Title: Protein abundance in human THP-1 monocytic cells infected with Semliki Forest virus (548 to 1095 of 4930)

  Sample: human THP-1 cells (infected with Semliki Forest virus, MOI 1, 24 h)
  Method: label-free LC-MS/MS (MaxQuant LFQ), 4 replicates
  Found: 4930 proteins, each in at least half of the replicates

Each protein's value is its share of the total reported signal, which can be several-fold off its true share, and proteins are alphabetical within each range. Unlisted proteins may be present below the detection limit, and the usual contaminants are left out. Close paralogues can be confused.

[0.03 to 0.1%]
gene_name	protein_name
ACADM	Medium-chain specific acyl-CoA dehydrogenase, mitochondrial
ACIN1	Apoptotic chromatin condensation inducer in the nucleus
AIFM1	Apoptosis-inducing factor 1, mitochondrial
AKR1C2	Aldo-keto reductase family 1 member C2
ALDH9A1	4-trimethylaminobutyraldehyde dehydrogenase
ARHGAP1	Rho GTPase-activating protein 1
ARL8B	ADP-ribosylation factor-like protein 8B
ARPC5	Actin-related protein 2/3 complex subunit 5
ATP2A2	Sarcoplasmic/endoplasmic reticulum calcium ATPase 2
BCLAF1	Bcl-2-associated transcription factor 1
BUB3	Mitotic checkpoint protein BUB3
CCAR2	Cell cycle and apoptosis regulator protein 2
CDC42	Cell division control protein 42 homolog
CMPK1	UMP-CMP kinase
CPSF6	Cleavage and polyadenylation specificity factor subunit 6
DBI	Acyl-CoA-binding protein
DNM2	Dynamin-2
DNMT1	DNA (cytosine-5)-methyltransferase 1
DOCK8	Dedicator of cytokinesis protein 8
DTYMK	Thymidylate kinase
ERH	Enhancer of rudimentary homolog
ERLIN2	Erlin-2
ESYT2	Extended synaptotagmin-2
ETFB	Electron transfer flavoprotein subunit beta
FBL	rRNA 2'-O-methyltransferase fibrillarin
FDPS	Farnesyl pyrophosphate synthase
GLRX3	Glutaredoxin-3
GMFG	Glia maturation factor gamma
GNB1	Guanine nucleotide-binding protein G(I)/G(S)/G(T) subunit beta-1
GSTO1	Glutathione S-transferase omega-1
HDAC2	Histone deacetylase 2
IDH1	Isocitrate dehydrogenase [NADP] cytoplasmic
IGF2R	Cation-independent mannose-6-phosphate receptor
INPP5D	Phosphatidylinositol 3,4,5-trisphosphate 5-phosphatase 1
IRF2BP2	Interferon regulatory factor 2-binding protein 2
LARP1	La-related protein 1
LMAN2	Vesicular integral-membrane protein VIP36
LTA4H	Leukotriene A-4 hydrolase
MICAL1	[F-actin]-monooxygenase MICAL1
MKI67	Proliferation marker protein Ki-67
MNDA	Myeloid cell nuclear differentiation antigen
MRPL12	Large ribosomal subunit protein bL12m
MYBBP1A	Myb-binding protein 1A
NAP1L1	Nucleosome assembly protein 1-like 1
NAPA	Alpha-soluble NSF attachment protein
NOP58	Nucleolar protein 58
NPEPPS	Puromycin-sensitive aminopeptidase
NUP210	Nuclear pore membrane glycoprotein 210
NUP93	Nuclear pore complex protein Nup93
OGDH	2-oxoglutarate dehydrogenase complex component E1
PCNA	Proliferating cell nuclear antigen
PDHA1	Pyruvate dehydrogenase E1 component subunit alpha, somatic form, mitochondrial
PFAS	Phosphoribosylformylglycinamidine synthase
PFKL	ATP-dependent 6-phosphofructokinase, liver type
PGLS	6-phosphogluconolactonase
PGM2	Phosphopentomutase
PPIF	Peptidyl-prolyl cis-trans isomerase F, mitochondrial
PPM1G	Protein phosphatase 1G
PRDX5	Peroxiredoxin-5, mitochondrial
PSMA4	Proteasome subunit alpha type-4
PSMB2	Proteasome subunit beta type-2
PSMB8	Proteasome subunit beta type-8
PSMC1	26S proteasome regulatory subunit 4
PSMC3	26S proteasome regulatory subunit 6A
PSMC4	26S proteasome regulatory subunit 6B
PSMC6	26S proteasome regulatory subunit 10B
PSMD13	26S proteasome non-ATPase regulatory subunit 13
PSMD7	26S proteasome non-ATPase regulatory subunit 7
PTGES3	Prostaglandin E synthase 3
PTPRC	Receptor-type tyrosine-protein phosphatase C
PUF60	Poly(U)-binding-splicing factor PUF60
RAB5C	Ras-related protein Rab-5C
RANGAP1	Ran GTPase-activating protein 1
RAP1B/RAP1BL	Ras-related protein Rap-1b
RPL36	Large ribosomal subunit protein eL36
RPS28	Small ribosomal subunit protein eS28
RRM1	Ribonucleoside-diphosphate reductase large subunit
RSL1D1	Ribosomal L1 domain-containing protein 1
S100A8	Protein S100-A8
S100A9	Protein S100-A9
SATB1	DNA-binding protein SATB1
SERPINB8	Serpin B8
SF1	Splicing factor 1
SFXN3	Sideroflexin-3
SLC25A5	ADP/ATP translocase 2
SMC4	Structural maintenance of chromosomes protein 4
SNRPD2	Small nuclear ribonucleoprotein Sm D2
SRP72	Signal recognition particle subunit SRP72
SRP9	Signal recognition particle 9 kDa protein
SRPRA	Signal recognition particle receptor subunit alpha
STAT1	Signal transducer and activator of transcription 1-alpha/beta
STK10	Serine/threonine-protein kinase 10
SUCLG1	Succinate--CoA ligase [ADP/GDP-forming] subunit alpha, mitochondrial
SUMO2	Small ubiquitin-related modifier 2
TOP2A	DNA topoisomerase 2-alpha
TOR1AIP1	Torsin-1A-interacting protein 1
TRIM25	E3 ubiquitin/ISG15 ligase TRIM25
TTLL12	Tubulin--tyrosine ligase-like protein 12
TWF2	Twinfilin-2
TXNDC12	Thioredoxin domain-containing protein 12
U2AF1	Splicing factor U2AF 35 kDa subunit
UBA2	SUMO-activating enzyme subunit 2
UBE2N	Ubiquitin-conjugating enzyme E2 N
UQCRFS1/UQCRFS1P1	Cytochrome b-c1 complex subunit Rieske, mitochondrial
VAMP8	Vesicle-associated membrane protein 8
YWHAH	14-3-3 protein eta
ZC3HAV1	Zinc finger CCCH-type antiviral protein 1

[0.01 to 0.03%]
symbol	protein
ABCF2	ATP-binding cassette sub-family F member 2
ABRACL	Costars family protein ABRACL
ACAD9	Complex I assembly factor ACAD9, mitochondrial
ACAT2	Acetyl-CoA acetyltransferase, cytosolic
ACSL3	Fatty acid CoA ligase Acsl3
ACSL4	Long-chain-fatty-acid--CoA ligase 4
ADH5	Alcohol dehydrogenase class-3
ADK	Adenosine kinase
ADSL	Adenylosuccinate lyase
AFG3L2	Mitochondrial inner membrane m-AAA protease component AFG3L2
AGPS	Alkyldihydroxyacetonephosphate synthase, peroxisomal
AHSA1	Activator of 90 kDa heat shock protein ATPase homolog 1
AIMP1	Aminoacyl tRNA synthase complex-interacting multifunctional protein 1
AIMP2	Aminoacyl tRNA synthase complex-interacting multifunctional protein 2
AKR1A1	Aldo-keto reductase family 1 member A1
AKR1B1	Aldo-keto reductase family 1 member B1
AKR7A2	Aflatoxin B1 aldehyde reductase member 2
ALDH16A1	Aldehyde dehydrogenase family 16 member A1
ALDH18A1	Delta-1-pyrroline-5-carboxylate synthase
ALDH1L2	Mitochondrial 10-formyltetrahydrofolate dehydrogenase
ALDH2	Aldehyde dehydrogenase, mitochondrial
ALDOC	Fructose-bisphosphate aldolase C
ALYREF	THO complex subunit 4
ANP32E	Acidic leucine-rich nuclear phosphoprotein 32 family member E
ANXA11	Annexin A11
ANXA7	Annexin A7
AP1G1	AP-1 complex subunit gamma-1
AP2A1	AP-2 complex subunit alpha-1
AP3B1	AP-3 complex subunit beta-1
AP3D1	AP-3 complex subunit delta-1
APEH	Acylamino-acid-releasing enzyme
API5	Apoptosis inhibitor 5
ARF1/ARF3	ADP-ribosylation factor 1
ARHGAP45	Rho GTPase-activating protein 45
ARHGEF1	Rho guanine nucleotide exchange factor 1
ATP1B3	Sodium/potassium-transporting ATPase subunit beta-3
ATP5F1D	ATP synthase F(1) complex subunit delta, mitochondrial
ATP5PF	ATP synthase peripheral stalk subunit F6, mitochondrial
ATP6V1E1	V-type proton ATPase subunit E 1
ATXN2L	Ataxin-2-like protein
B2M	Beta-2-microglobulin
BAZ1A	Bromodomain adjacent to zinc finger domain protein 1A
BPNT1	3'(2'),5'-bisphosphate nucleotidase 1
BRIX1	Ribosome biogenesis protein BRX1 homolog
BSG	Basigin
BTF3	Transcription factor BTF3
BTF3L4	Transcription factor BTF3 homolog 4
BTK	Tyrosine-protein kinase BTK
BZW1	eIF5-mimic protein 2
BZW2	eIF5-mimic protein 1
CAB39	Calcium-binding protein 39
CALU	Calumenin
CAMK2D	Calcium/calmodulin-dependent protein kinase type II subunit delta
CAPN1	Calpain-1 catalytic subunit
CAPN2	Calpain-2 catalytic subunit
CAPNS1	Calpain small subunit 1
CBL	E3 ubiquitin-protein ligase CBL
CBS	Cystathionine beta-synthase
CBX3	Chromobox protein homolog 3
CBX5	Chromobox protein homolog 5
CCAR1	Cell division cycle and apoptosis regulator protein 1
CCDC47	PAT complex subunit CCDC47
CDC5L	Cell division cycle 5-like protein
CDK1	Cyclin-dependent kinase 1
CELF2	CUGBP Elav-like family member 2
CKAP5	Cytoskeleton-associated protein 5
CLIC4	Chloride intracellular channel protein 4
CLTA	Clathrin light chain A
CLUH	Clustered mitochondria protein homolog
CNBP	CCHC-type zinc finger nucleic acid binding protein
CNDP2	Cytosolic non-specific dipeptidase
CNN2	Calponin-2
CNOT1	CCR4-NOT transcription complex subunit 1
CNP	2',3'-cyclic-nucleotide 3'-phosphodiesterase
CNPY3	Protein canopy homolog 3
COMT	Catechol O-methyltransferase
COPE	Coatomer subunit epsilon
COQ6	Ubiquinone biosynthesis monooxygenase COQ6, mitochondrial
CORO1B	Coronin-1B
CORO1C	Coronin-1C
CORO7	Coronin-7
COX5B	Cytochrome c oxidase subunit 5B, mitochondrial
COX6A1	Cytochrome c oxidase subunit 6A1, mitochondrial
COX6B1	Cytochrome c oxidase subunit 6B1
COX6C	Cytochrome c oxidase subunit 6C
COX7C	Cytochrome c oxidase subunit 7C, mitochondrial
CPNE1	Copine-1
CPT2	Carnitine O-palmitoyltransferase 2, mitochondrial
CSNK2A1/CSNK2A3	Casein kinase II subunit alpha
CSTB	Cystatin-B
CTSC	Dipeptidyl peptidase 1
CTSG	Cathepsin G
CTSS	Cathepsin S
CUL1	Cullin-1
CYFIP1	Cytoplasmic FMR1-interacting protein 1
DAZAP1	DAZ-associated protein 1
DBNL	Drebrin-like protein
DCXR	L-xylulose reductase
DDT/DDTL	D-dopachrome decarboxylase
DDX18	ATP-dependent RNA helicase DDX18
DDX19A	ATP-dependent RNA helicase DDX19A
DDX39A	ATP-dependent RNA helicase DDX39A
DDX6	Probable ATP-dependent RNA helicase DDX6
DEK	Protein DEK
DKC1	H/ACA ribonucleoprotein complex subunit DKC1
DLST	Dihydrolipoyllysine-residue succinyltransferase component of 2-oxoglutarate dehydrogenase complex, mitochondrial
DNAJA2	DnaJ homolog subfamily A member 2
DNAJC7	DnaJ homolog subfamily C member 7
DNAJC8	DnaJ homolog subfamily C member 8
DNM1L	Dynamin-1-like protein
DNPH1	5-hydroxymethyl-dUMP N-hydrolase
DPP3	Dipeptidyl peptidase 3
DYNLL1	Dynein light chain 1, cytoplasmic
EBNA1BP2	Probable rRNA-processing protein EBP2
ECI1	Enoyl-CoA delta isomerase 1, mitochondrial
EDC4	Enhancer of mRNA-decapping protein 4
EEF1A2	Elongation factor 1-alpha 2
EFHD2	EF-hand domain-containing protein D2
EHD1	EH domain-containing protein 1
EIF1AY	Eukaryotic translation initiation factor 1A, Y-chromosomal
EIF2A	Eukaryotic translation initiation factor 2A
EIF3G	Eukaryotic translation initiation factor 3 subunit G
EIF3H	Eukaryotic translation initiation factor 3 subunit H
EIF3J	Eukaryotic translation initiation factor 3 subunit J
EIF3K	Eukaryotic translation initiation factor 3 subunit K
EIF4B	Eukaryotic translation initiation factor 4B
EIF4E	Eukaryotic translation initiation factor 4E
EIF4G2	Eukaryotic translation initiation factor 4 gamma 2
EIF5	Eukaryotic translation initiation factor 5
EIF5B	Eukaryotic translation initiation factor 5B
EIF6	Eukaryotic translation initiation factor 6
ELOB	Elongin-B
EPB41L2	Band 4.1-like protein 2
EPHX1	Epoxide hydrolase 1
ERAP1	Endoplasmic reticulum aminopeptidase 1
ESD	S-formylglutathione hydrolase
ETF1	Eukaryotic peptide chain release factor subunit 1
EXOSC10	Exosome complex component 10
FAM120A	Constitutive coactivator of PPAR-gamma-like protein 1
FARSA	Phenylalanine--tRNA ligase alpha subunit
FARSB	Phenylalanine--tRNA ligase beta subunit
FKBP3	Peptidyl-prolyl cis-trans isomerase FKBP3
FKBP4	Peptidyl-prolyl cis-trans isomerase FKBP4
FLII	Protein flightless-1 homolog
FMC1/LUC7L2	Protein FMC1 homolog
FTL	Ferritin light chain
FUBP3	Far upstream element-binding protein 3
FXR1	RNA-binding protein FXR1
G3BP2	Ras GTPase-activating protein-binding protein 2
GALK1	Galactokinase
GATD3	Glutamine amidotransferase-like class 1 domain-containing protein 3, mitochondrial
GBE1	1,4-alpha-glucan-branching enzyme
GEMIN5	Gem-associated protein 5
GET3	ATPase GET3
GFM1	Elongation factor G, mitochondrial
GFPT1	Glutamine--fructose-6-phosphate aminotransferase [isomerizing] 1
GGH	Gamma-glutamyl hydrolase
GLOD4	Glyoxalase domain-containing protein 4
GNAI3	Guanine nucleotide-binding protein G(i) subunit alpha-3
GNG5	Guanine nucleotide-binding protein G(I)/G(S)/G(O) subunit gamma-5
GRHPR	Glyoxylate reductase/hydroxypyruvate reductase
GRK2	Beta-adrenergic receptor kinase 1
GRN	Progranulin
GRPEL1	GrpE protein homolog 1, mitochondrial
GSPT1	Eukaryotic peptide chain release factor GTP-binding subunit ERF3A
GSR	Glutathione reductase, mitochondrial
GSTK1	Glutathione S-transferase kappa 1
GSTM1	Glutathione S-transferase Mu 1
H1-0	Histone H1.0
H1-10	Histone H1.10
H2AC21	Histone H2A type 2-B
HARS1	Histidine--tRNA ligase, cytoplasmic
HAT1	Histone acetyltransferase type B catalytic subunit
HCFC1	Host cell factor 1
HCLS1	Hematopoietic lineage cell-specific protein
HDLBP	Vigilin
HEXB	Beta-hexosaminidase subunit beta
HLA-A	HLA class I histocompatibility antigen, A alpha chain
HMGB3	High mobility group protein B3
HMGCS1	Hydroxymethylglutaryl-CoA synthase, cytoplasmic
HNRNPDL	Heterogeneous nuclear ribonucleoprotein D-like
HNRNPH3	Heterogeneous nuclear ribonucleoprotein H3
HPRT1	Hypoxanthine-guanine phosphoribosyltransferase
HSD17B12	Very-long-chain 3-oxoacyl-CoA reductase
IARS2	Isoleucine--tRNA ligase, mitochondrial
IDH3A	Isocitrate dehydrogenase [NAD] subunit alpha, mitochondrial
IDH3B	Isocitrate dehydrogenase [NAD] subunit beta, mitochondrial
IGF2BP2	Insulin-like growth factor 2 mRNA-binding protein 2
ISG15	Ubiquitin-like protein ISG15
KDM1A	Lysine-specific histone demethylase 1A
KPNA2	Importin subunit alpha-1
KPNA6	Importin subunit alpha-7
KTN1	Kinectin
LAMP1	Lysosome-associated membrane glycoprotein 1
LASP1	LIM and SH3 domain protein 1
LETM1	Mitochondrial proton/calcium exchanger protein
LGALS9	Galectin-9
LMAN1	Protein ERGIC-53
LMNB2	Lamin-B2
LRRC47	Leucine-rich repeat-containing protein 47
LRRFIP1	Leucine-rich repeat flightless-interacting protein 1
LSM2	U6 snRNA-associated Sm-like protein LSm2
LYN	Tyrosine-protein kinase Lyn
LYZ	Lysozyme C
MAN2B1	Lysosomal alpha-mannosidase
MANF	Mesencephalic astrocyte-derived neurotrophic factor
MAP2K1	Dual specificity mitogen-activated protein kinase kinase 1
MAP4	Microtubule-associated protein 4
MAPK1	Mitogen-activated protein kinase 1
MAPRE1	Microtubule-associated protein RP/EB family member 1
MARS1	Methionine--tRNA ligase, cytoplasmic
MAT2B	Methionine adenosyltransferase 2 subunit beta
MBNL1/MBNL2	Muscleblind-like protein 1
ME2	NAD-dependent malic enzyme, mitochondrial
MLEC	Malectin
MRTO4	mRNA turnover protein 4 homolog
MSH6	DNA mismatch repair protein Msh6
MT-CO2	Cytochrome c oxidase subunit 2
MTCH2	Mitochondrial carrier homolog 2
MTDH	Protein LYRIC
MTPN	Myotrophin
MTREX	Exosome RNA helicase MTR4
MVP	Major vault protein
MYDGF	Myeloid-derived growth factor
MYO18A	Unconventional myosin-XVIIIa
NAA10	N-alpha-acetyltransferase 10
NADK2	NAD kinase 2, mitochondrial
NANS	N-acetylneuraminate-9-phosphate synthase
NAP1L4	Nucleosome assembly protein 1-like 4
NAT10	RNA cytidine acetyltransferase
NAXE	NAD(P)H-hydrate epimerase
NCAM1	Neural cell adhesion molecule 1
NCAPD2	Condensin complex subunit 1
NDUFAB1	Acyl carrier protein, mitochondrial
NDUFS1	NADH-ubiquinone oxidoreductase 75 kDa subunit, mitochondrial
NDUFS2	NADH dehydrogenase [ubiquinone] iron-sulfur protein 2, mitochondrial
NDUFS3	NADH dehydrogenase [ubiquinone] iron-sulfur protein 3, mitochondrial
NOLC1	Nucleolar and coiled-body phosphoprotein 1
NOMO2/NOMO3	BOS complex subunit NOMO2
NOP2	28S rRNA (cytosine(4447)-C(5))-methyltransferase
NUDT21	Cleavage and polyadenylation specificity factor subunit 5
NUP133	Nuclear pore complex protein Nup133
NUP205	Nuclear pore complex protein Nup205
NUP50	Nuclear pore complex protein Nup50
NUP98	Nuclear pore complex protein Nup98-Nup96
NUTF2	Nuclear transport factor 2
OAT	Ornithine aminotransferase, mitochondrial
OCIAD1	OCIA domain-containing protein 1
OSTF1	Osteoclast-stimulating factor 1
OTUB1	Ubiquitin thioesterase OTUB1
OXCT1	Succinyl-CoA:3-ketoacid coenzyme A transferase 1, mitochondrial
P3H1	Prolyl 3-hydroxylase 1
PAFAH1B1	Platelet-activating factor acetylhydrolase IB subunit beta
PCM1	Pericentriolar material 1 protein
PCMT1	Protein-L-isoaspartate(D-aspartate) O-methyltransferase
PDCD6	Programmed cell death protein 6
PDHB	Pyruvate dehydrogenase E1 component subunit beta, mitochondrial
PDLIM1	PDZ and LIM domain protein 1
PDLIM7	PDZ and LIM domain protein 7
PDS5A	Sister chromatid cohesion protein PDS5 homolog A
PDS5B	Sister chromatid cohesion protein PDS5 homolog B
PECAM1	Platelet endothelial cell adhesion molecule
PGAM5	Serine/threonine-protein phosphatase PGAM5, mitochondrial
PLAA	Phospholipase A-2-activating protein
PLCG2	1-phosphatidylinositol 4,5-bisphosphate phosphodiesterase gamma-2
PLEK	Pleckstrin
PLOD3	Multifunctional procollagen lysine hydroxylase and glycosyltransferase LH3
PLXNA1	Plexin-A1
PMPCA	Mitochondrial-processing peptidase subunit alpha
PMPCB	Mitochondrial-processing peptidase subunit beta
PNN	Pinin
PNPT1	Polyribonucleotide nucleotidyltransferase 1, mitochondrial
POP1	Ribonucleases P/MRP protein subunit POP1
POTEE/POTEF	POTE ankyrin domain family member E
PPCS	Phosphopantothenate--cysteine ligase
PPIE	Peptidyl-prolyl cis-trans isomerase E
PPP2CA	Serine/threonine-protein phosphatase 2A catalytic subunit alpha isoform
PPP2R2A	Serine/threonine-protein phosphatase 2A 55 kDa regulatory subunit B alpha isoform
PPP5C	Serine/threonine-protein phosphatase 5
PPT1	Palmitoyl-protein thioesterase 1
PRDX4	Peroxiredoxin-4
PREP	Prolyl endopeptidase
PRKAR2A	cAMP-dependent protein kinase type II-alpha regulatory subunit
PRKCD	Protein kinase C delta type
PRMT5	Protein arginine N-methyltransferase 5
PRPF3	U4/U6 small nuclear ribonucleoprotein Prp3
PRPF4	U4/U6 small nuclear ribonucleoprotein Prp4
PRPF40A	Pre-mRNA-processing factor 40 homolog A
PRPF6	Pre-mRNA-processing factor 6
PRPS1	Ribose-phosphate pyrophosphokinase 1
PRRC2A	Protein PRRC2A
PRRC2C	Protein PRRC2C
PSMA2	Proteasome subunit alpha type-2
PSMB4	Proteasome subunit beta type-4
PSMB6	Proteasome subunit beta type-6
PSMD12	26S proteasome non-ATPase regulatory subunit 12
PSMD14	26S proteasome non-ATPase regulatory subunit 14
PSMD4	26S proteasome non-ATPase regulatory subunit 4
PSMD6	26S proteasome non-ATPase regulatory subunit 6
PSMD8	26S proteasome non-ATPase regulatory subunit 8
PSME3	Proteasome activator complex subunit 3
PSPC1	Paraspeckle component 1
PTK2B	Protein-tyrosine kinase 2-beta
PYCR2	Pyrroline-5-carboxylate reductase 2
RAB10	Ras-related protein Rab-10
RAB14	Ras-related protein Rab-14
RAB1B	Ras-related protein Rab-1B
RAB2A	Ras-related protein Rab-2A
RAB3GAP2	Rab3 GTPase-activating protein non-catalytic subunit
RAB6A	Ras-related protein Rab-6A
RAC1/RAC3	Ras-related C3 botulinum toxin substrate 1
RAD50	DNA repair protein RAD50
RALY	RNA-binding protein Raly
RBM25	RNA-binding protein 25
RBM3	RNA-binding protein 3
RBM39	RNA-binding protein 39
RCC1	Regulator of chromosome condensation
RHOG	Rho-related GTP-binding protein RhoG
RLF	Zinc finger protein Rlf
RNASET2	Ribonuclease T2
RPA1	Replication protein A 70 kDa DNA-binding subunit
RPL36AL	Ribosomal protein eL42-like
RPL37A	Large ribosomal subunit protein eL43
RPL38	Large ribosomal subunit protein eL38
RPS21	Small ribosomal subunit protein eS21
RPS29	Small ribosomal subunit protein uS14
RPS4Y1	Small ribosomal subunit protein eS4, Y isoform 1
RPS6KA1	Ribosomal protein S6 kinase alpha-1
RRP12	RRP12-like protein
RTN3	Reticulon-3
RTRAF	RNA transcription, translation and transport factor protein
SACM1L	Phosphatidylinositol-3-phosphatase SAC1
SAFB	Scaffold attachment factor B1
SAR1A	Small COPII coat GTPase SAR1A
SART3	Spliceosome associated factor 3, U4/U6 recycling protein
SDHB	Succinate dehydrogenase [ubiquinone] iron-sulfur subunit, mitochondrial
SEC22B	Vesicle-trafficking protein SEC22b
SEC23B	Protein transport protein Sec23B
SEC24C	Protein transport protein Sec24C
SEC31A	Protein transport protein Sec31A
SEC63	Translocation protein SEC63 homolog
SEPTIN11	Septin-11
SEPTIN2	Septin-2
SEPTIN7	Septin-7
SERPINB1	Leukocyte elastase inhibitor
SF3A2	Splicing factor 3A subunit 2
SF3A3	Splicing factor 3A subunit 3
SFXN1	Sideroflexin-1
SH3BGRL3	SH3 domain-binding glutamic acid-rich-like protein 3
SKP1	S-phase kinase-associated protein 1
SLC25A11	Mitochondrial 2-oxoglutarate/malate carrier protein
SLC25A24	Mitochondrial adenyl nucleotide antiporter SLC25A24
SLIRP	SRA stem-loop-interacting RNA-binding protein, mitochondrial
SMAP2	Stromal membrane-associated protein 2
SMARCA4	SWI/SNF-related matrix-associated actin-dependent regulator of chromatin subfamily A member 4
SMARCC1	SWI/SNF complex subunit SMARCC1
SMARCC2	SWI/SNF complex subunit SMARCC2
SMC1A	Structural maintenance of chromosomes protein 1A
SMC2	Structural maintenance of chromosomes protein 2
SMC3	Structural maintenance of chromosomes protein 3
SMCHD1	Structural maintenance of chromosomes flexible hinge domain-containing protein 1
SNRNP40	U5 small nuclear ribonucleoprotein 40 kDa protein
SNRPA1	U2 small nuclear ribonucleoprotein A'
SNRPB2	U2 small nuclear ribonucleoprotein B''
SNRPD3	Small nuclear ribonucleoprotein Sm D3
SNU13	NHP2-like protein 1
SNX2	Sorting nexin-2
SNX3	Sorting nexin-3
SOD2	Superoxide dismutase [Mn], mitochondrial
SON	Protein SON
SPTAN1	Spectrin alpha chain, non-erythrocytic 1
SPTBN1	Spectrin beta chain, non-erythrocytic 1
SRM	Spermidine synthase
SRP68	Signal recognition particle subunit SRP68
SRPRB	Signal recognition particle receptor subunit beta
SRRM1	Serine/arginine repetitive matrix protein 1
SRSF10	Serine/arginine-rich splicing factor 10
SRSF9	Serine/arginine-rich splicing factor 9
SSBP1	Single-stranded DNA-binding protein, mitochondrial
SSR4	Translocon-associated protein subunit delta
STAM2	Signal transducing adapter molecule 2
STAT3	Signal transducer and activator of transcription 3
STOML2	Stomatin-like protein 2, mitochondrial
STRAP	Serine-threonine kinase receptor-associated protein
STXBP2	Syntaxin-binding protein 2
SUCLG2	Succinate--CoA ligase [GDP-forming] subunit beta, mitochondrial
SUGT1	Protein SGT1 homolog
SULT1A1/SULT1A2	Sulfotransferase 1A1
SUPT5H	Transcription elongation factor SPT5
SYK	Tyrosine-protein kinase SYK
TAF15	TATA-binding protein-associated factor 2N
TARDBP	TAR DNA-binding protein 43
TCERG1	Transcription elongation regulator 1
TFRC	Transferrin receptor protein 1
TIMM44	Mitochondrial import inner membrane translocase subunit TIM44
TMED10	Transmembrane emp24 domain-containing protein 10
TMEM63A	Mechanosensitive cation channel TMEM63A
TMX1	Thioredoxin-related transmembrane protein 1
TOMM22	Mitochondrial import receptor subunit TOM22 homolog
TOMM40	Mitochondrial import receptor subunit TOM40 homolog
TOMM70	Mitochondrial import receptor subunit TOM70
TOP2B	DNA topoisomerase 2-beta
TPD52L2	Tumor protein D54
TPM4	Tropomyosin alpha-4 chain
TRIM4	E3 ubiquitin-protein ligase TRIM4
TRIP13	Pachytene checkpoint protein 2 homolog
TSPO	Translocator protein
TUBA1C	Tubulin alpha-1C chain
TXNDC5	Thioredoxin domain-containing protein 5
TXNL1	Thioredoxin-like protein 1
TXNRD1	Thioredoxin reductase 1, cytoplasmic
UBA6	Ubiquitin-like modifier-activating enzyme 6
UBAP2L	Ubiquitin-associated protein 2-like
UBE2D2	Ubiquitin-conjugating enzyme E2 D2
UBE2I	SUMO-conjugating enzyme UBC9
UBE2L3/UBE2L5	Ubiquitin-conjugating enzyme E2 L3
UBE2V2	Ubiquitin-conjugating enzyme E2 variant 2
UBR4	E3 ubiquitin-protein ligase UBR4
UBTF	Nucleolar transcription factor 1
UCHL5	Ubiquitin carboxyl-terminal hydrolase isozyme L5
UFC1	Ubiquitin-fold modifier-conjugating enzyme 1
UGP2	UTP--glucose-1-phosphate uridylyltransferase
UMPS	Uridine 5'-monophosphate synthase
UQCRB	Cytochrome b-c1 complex subunit 7
UQCRH/UQCRHL	Cytochrome b-c1 complex subunit 6, mitochondrial
UQCRQ	Cytochrome b-c1 complex subunit 8
USO1	General vesicular transport factor p115
USP14	Ubiquitin carboxyl-terminal hydrolase 14
USP5	Ubiquitin carboxyl-terminal hydrolase 5
USP7	Ubiquitin carboxyl-terminal hydrolase 7
VASP	Vasodilator-stimulated phosphoprotein
VAT1	Synaptic vesicle membrane protein VAT-1 homolog
VPS26A	Vacuolar protein sorting-associated protein 26A
VPS29	Vacuolar protein sorting-associated protein 29
VPS4B	Vacuolar protein sorting-associated protein 4B
WDFY1	WD repeat and FYVE domain-containing protein 1
XPNPEP1	Xaa-Pro aminopeptidase 1
XPO5	Exportin-5
XPO7	Exportin-7
XRN2	5'-3' exoribonuclease 2
ZNF207	BUB3-interacting and GLEBS motif-containing protein ZNF207